Vsig1 V-set and immunoglobulin domain-containing protein 1, Rattus norvegicus [Q4KLY3]

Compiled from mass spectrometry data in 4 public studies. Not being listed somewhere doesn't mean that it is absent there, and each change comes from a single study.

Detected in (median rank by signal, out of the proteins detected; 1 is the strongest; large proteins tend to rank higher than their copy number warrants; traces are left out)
- Sertoli cells — rank 730 of 4400 (1 study)
- testis — rank 960 of 2900 (3 studies, 960 to 1300)
- spermatocytes — rank 2100 of 4300 (1 study)
- spermatids — rank 2600 of 4200 (1 study)

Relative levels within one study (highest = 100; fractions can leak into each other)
- testis 100

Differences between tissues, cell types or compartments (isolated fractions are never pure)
- testis vs liver, both fresh frozen [Rattus norvegicus]: quantified only in testis frozen (n=4)
- testis vs kidney [Rattus norvegicus]: quantified only in testis (n=4)